# ettA, Energy-dependent translational throttle protein EttA, Bacteroides thetaiotaomicron

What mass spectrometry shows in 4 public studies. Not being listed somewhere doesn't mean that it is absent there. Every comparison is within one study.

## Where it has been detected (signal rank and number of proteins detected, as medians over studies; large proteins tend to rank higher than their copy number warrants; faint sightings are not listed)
- cultured cells; no. 370 of 2000 (3 studies, 370 to 530)
- cultured cells (Bacteroides thetaiotaomicron with Agathobacter rectalis); no. 620 of 2000 (1 study)

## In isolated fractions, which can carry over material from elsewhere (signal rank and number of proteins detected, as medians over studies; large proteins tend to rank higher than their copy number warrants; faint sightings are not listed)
- cultured cells, membranes; no. 710 of 3200 (1 study)

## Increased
- ppGpp0 in rokA deletion vs rokA deletion alone — whole cells of Bacteroides thetaiotaomicron VPI-5482 — 1.6-fold (n=5)